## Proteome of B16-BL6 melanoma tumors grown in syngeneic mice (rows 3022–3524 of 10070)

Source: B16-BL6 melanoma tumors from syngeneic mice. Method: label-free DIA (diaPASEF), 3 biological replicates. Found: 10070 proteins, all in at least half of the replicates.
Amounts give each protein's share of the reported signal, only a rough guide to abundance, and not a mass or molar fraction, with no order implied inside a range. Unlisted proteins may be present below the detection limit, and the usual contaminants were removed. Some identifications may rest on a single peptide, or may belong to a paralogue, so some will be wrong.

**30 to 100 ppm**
* Abcc4
* Abcf3
* Abhd13
* Abhd14b
* Acot8
* Acp6
* Acsf3
* Acsl4
* Adgra3
* Adgre5
* Adgrl2
* Adi1
* Adk
* Adnp
* Ado
* Adprh
* Afm
* Agrn
* Ak4
* Akr1e2
* Akt1
* Aldh7a1
* Alg12
* Alg14
* Alkbh5
* Alox5ap
* Amfr
* Anapc4
* Ankrd17
* Ankrd46
* Ap1s2
* Ap3s1
* Aph1a
* Apoc3
* Aqr
* Arfgef1
* Arhgap18
* Arhgef7
* Arid1a
* Arln
* Armt1
* Arsg
* Atad2
* Ate1
* Atg5
* Atp8a1
* Atraid
* Atxn7l3b
* Auh
* Azgp1
* Bag3
* Bag5
* Bcap29
* Bckdk
* Bicd2
* Brs3
* Btrc
* Cab39
* Cadm4
* Card9
* Carhsp1
* Cav1
* Cbfb
* Cbx1
* Cbx5
* Ccdc127
* Ccdc93
* Cd2ap
* Cd2bp2
* Cdc23
* Cdc34
* Cdc42bpa
* Cdc73
* Cdh13
* Cdk11b
* Cdkn2aip
* Cds2
* Cfdp1
* Cggbp1
* Chaf1b
* Chchd2
* Cherp
* Chordc1
* Chtop
* Ciao1
* Ciapin1
* Cip2a
* Cirop
* Clasp2
* Cln5
* Clns1a
* Cmas
* Cmpk2
* Cmtr1
* Cnpy4
* Col15a1
* Col18a1
* Commd5
* Cox15
* Cpne2
* Cpsf4
* Creb1
* Crebbp
* Crk
* Crkl
* Crnkl1
* Cst3
* Ctc1
* Cux1
* Cyth1
* Dag1
* Daglb
* Dbn1
* Dcn
* Dctn4
* Dcun1d1
* Ddi2
* Ddx20
* Ddx41
* Dgat1
* Dguok
* Dhrs13
* Dhx29
* Dhx36
* Diaph1
* Dis3l2
* Dmxl2
* Dnaaf10
* Dnajb6
* Dnajc1
* Dnajc15
* Dnajc25
* Dpf2
* Drp2
* Dst
* Dync1li2
* Edem3
* Efemp2
* Efr3a
* Eif2b2
* Eif2b4
* Enpp5
* Eny2
* Eps15
* Ercc3
* Ergic2
* Erlin1
* Exog
* Exosc1
* Exosc4
* Ext2
* Fam177a1
* Fam91a1
* Fbp2
* Fbxo7
* Fermt1
* Fhl3
* Frg1
* Fuca2
* Fuom
* Fut8
* Fyttd1
* Gabarapl2
* Galns
* Gatad2a
* Gatb
* Gcdh
* Gclm
* Gfer
* Gga2
* Ggh
* Git1
* Gnb4
* Gnl3
* Gnpnat1
* Gnptab
* Golm1
* Golph3
* Gphn
* Gpr107
* Gsdmc
* Gtf2a1
* H1-2
* H2-Q8
* Hbb-bh1
* Hbs1l
* Herc4
* Hgh1
* Hmgcs2
* Hpcal1
* Hras
* Huwe1
* Ift74
* Igf1r
* Ighg2a
* Ilkap
* Imp3
* Inhca
* Insr
* Ints1
* Ints11
* IntS13
* Ints14
* Ipo11
* Ipo8
* Irf2bpl
* Irf3
* Itga9
* Itgb3
* Itgb5
* Ivns1abp
* Kctd15
* Kdsr
* Kiaa0319l
* Kirrel1
* Klc4
* Kpna4
* Lims1
* Lipa
* Lkaaear1
* Lonp2
* Lrba
* Lrch3
* Ltn1
* Lypla2
* Malsu1
* Map1lc3b
* Map4k4
* Mapk10
* Mapkapk2
* Marchf5
* Mars2
* Mboat7
* Mcat
* Mcts1
* Memo1
* Metap1
* Mfap1a/Mfap1b
* Mff
* Mgat1
* Mgat5
* Minpp1
* Mphosph10
* Mpp2
* Mpzl1
* Mrpl1
* Mrpl10
* Mrpl16
* Mrpl27
* Mrpl30
* Mrps26
* Mycbp2
* Mylk
* Myo18a
* Naa35
* Nagpa
* Ncbp2
* Ncbp3
* Ndufaf7
* Neu1
* Nfic
* Nhej1
* Nhlrc2
* Niban1
* Nmi
* Nmt1
* Nol10
* Nrbp1
* Nrf1
* Nrm
* Nsun5
* Nubp2
* Nudcd3
* Nufip2
* Obsl1
* Odr4
* Osbp
* Osbpl11
* Osbpl9
* Osgep
* Otulin
* P01634 – Ig kappa chain V-V region MOPC 21
* Papola
* Parn
* Patz1
* Pcbp4
* Pcyt2
* Pdlim7
* Pdpn
* Pecr
* Pelo
* Pet117
* Pex5
* Pfn2
* Phax
* Pianp
* Piezo1
* Pigb
* Pik3c2a
* Pik3r4
* Pin1
* Pin4
* Pip4p1
* Pisd
* Pml
* Pnkd
* Pnkp
* Pofut1
* Pola1
* Pold1
* Poldip3
* Polr1a
* Polr2d
* Polr2j
* Ppcs
* Ppfia2
* Ppig
* Ppip5k2
* Ppm1a
* Ppox
* Ppp1r12a
* Ppp1r9b
* Ppp2r5c
* Prkca
* Prmt3
* Prp4k
* Prpf31
* Prps2
* Prpsap1
* Psip1
* Psmb7
* Pter
* Ptgr3
* Ptma
* Ptp4a2
* Ptpn9
* Ptpra
* Ptprc
* Pura
* Pycard
* Q8WUR0 – Protein C19orf12 homolog
* Qsox1
* Rab17
* Rab24
* Rab31
* Rab35
* Rab3a
* Rab4b
* Rab8a
* Rabep1
* Rabif
* Rad50
* Rai14
* Ranbp9
* Rbbp5
* Rbms2
* Rbpms
* Rbsn
* Rcl1
* Reep4
* Rft1
* Rhbdd1
* Ric1
* Ring1
* Rlbp1
* Rnmt
* Rpp30
* Rpp40
* Rras
* Saraf
* Sec24a
* Selenom
* Septin10
* Serpina6
* Setd3
* Sfr1
* Sft2d2
* Sgce
* Sh2d3c
* Shc1
* Shc3
* Siae
* Sigirr
* Siglec1
* Slc11a2
* Slc22a16
* Slc25a31
* Slc25a51
* Slc27a4
* Slc30a1
* Slc31a1
* Slc39a7
* Slc4a2
* Slfn9
* Sltm
* Smap2
* Smarcd1
* Smg7
* Smim20
* Snx9
* Soat1
* Spag7
* Spg7
* Spryd4
* Spryd7
* Sspn
* Ssu72
* Stam
* Stau1
* Stim2
* Stk10
* Stk3
* Stk4
* Stx4
* Stx6
* Sumf1
* Sumf2
* Sumo1
* Supt4h1a/Supt4h1b
* Supv3l1
* Swi5
* Syvn1
* Tap2
* Tbc1d10a
* Tbrg1
* Tfip11
* Thbs1
* Thoc7
* Tmem19
* Tmem63a
* Tmem65
* Tmf1
* Tor1aip2
* Tpcn1
* Trabd
* Trappc1
* Trappc5
* Triobp
* Trmt10c
* Trmu
* Tspan6
* Tst
* Tubb4a
* Tulp3
* Tvp23b
* Txlna
* Txn2
* Txndc9
* Txnrd2
* Tyms
* Tyw1
* Uap1
* Uba6
* Ube2e1
* Ube2h
* Ube2z
* Ube4b
* Ubqln4
* Ubxn7
* Ugt1a7
* Uhrf1
* Use1
* Usp24
* Utp3
* Vac14
* Vma12
* Vps13c
* Vps16
* Vps26c
* Vps35l
* Vps39
* Washc1
* Wdhd1
* Wdr46
* Xpo7
* Xrcc1
* Xrn2
* Yy1
* Zbtb11
* Zc3h14
* Zfpl1
* Znf326
* Znfx1
* Zpr1

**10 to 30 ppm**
* Actr10
* Akt2
* Aplp2
* Atpaf2
* Baiap2
* C2cd2l
* C5
* Chlsn
* Clcn3
* Commd8
* Dock1
* Exoc3
* Hcfc2
* Marcksl1
* Pdzd8
* Scyl2
* Stx5
* Tspan10
* Vps4a